== Fibrillarin (FBL) in Felis catus ==

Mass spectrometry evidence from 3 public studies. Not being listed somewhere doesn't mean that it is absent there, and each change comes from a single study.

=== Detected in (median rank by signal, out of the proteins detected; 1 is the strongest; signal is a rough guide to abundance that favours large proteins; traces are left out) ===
* blood serum [#600 of 1600 (1 study)]
* connective tissue [#650 of 1800 (1 study)]
* oocytes [#1500 of 3200 (1 study)]